# nid1a – Nidogen 1a, Danio rerio [F1RAG3]

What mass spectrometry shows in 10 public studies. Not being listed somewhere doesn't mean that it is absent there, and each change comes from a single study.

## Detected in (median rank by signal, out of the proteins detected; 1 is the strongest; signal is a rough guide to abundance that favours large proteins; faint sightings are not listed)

  larva; no. 500 of 6000 (1 study)
  ventricle; no. 540 of 5000 (1 study)
  atrium; no. 580 of 5300 (1 study)
  gastrointestinal tract; no. 380 of 1700 (1 study)
  heart; no. 350 of 1200 (1 study)
  larval trunk; no. 960 of 5700 (1 study)
  embryo; no. 1000 of 4600 (2 studies, 780 to 1300)
  eye; no. 1100 of 2700 (1 study)
  PAC2 cells; no. 4300 of 6400 (1 study)

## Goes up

  zebrafish PAC2 embryonic cell line cultured cells | day 14 (stationary phase) vs day 8 (exponential phase) | 2.4x (n=4)
  zebrafish PAC2 embryonic cell line cultured cells | day 28 (late stationary phase) vs day 4 (early exponential phase) | 2x (n=3)
  zebrafish PAC2 embryonic cell line cultured cells | day 18 (early stationary phase) vs day 7 (mid-exponential phase) | 1.5x (n=3)

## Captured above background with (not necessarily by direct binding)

  ventricles of adult zebrafish hearts | fully decellularized vs native whole ventricles | quantified only in fully decellularized (n=3)
  ventricles of adult zebrafish hearts | half-decellularized vs native whole ventricles | quantified only in half decellularized (n=3)